Title: Vasodilator stimulated phosphoprotein (VASP), Chlorocebus sabaeus

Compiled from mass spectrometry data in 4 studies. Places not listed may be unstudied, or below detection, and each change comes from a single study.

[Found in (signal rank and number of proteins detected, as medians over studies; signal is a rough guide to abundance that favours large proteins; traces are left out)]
* Vero E6 cells (Chlorocebus sabaeus with Severe acute respiratory syndrome coronavirus 2) | #870 of 4400 (3 studies, 850 to 2700)
* COS-7 cells | #1200 of 7900 (1 study)
* Vero E6 cells | #1600 of 5100 (2 studies, 570 to 2600)